== Os09g0494300 – Os09g0494300 protein in Oryza sativa ==

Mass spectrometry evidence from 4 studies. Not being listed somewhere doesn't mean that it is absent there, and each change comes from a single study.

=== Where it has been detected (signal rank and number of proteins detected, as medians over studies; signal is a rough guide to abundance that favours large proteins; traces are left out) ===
* leaf — no. 3600 of 7500 (3 studies, 3000 to 3800)
* seedling — no. 2900 of 4200 (1 study)

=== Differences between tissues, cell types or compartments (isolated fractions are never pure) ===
* seed vs leaf — Oryza sativa — 2.6-fold lower (n=3)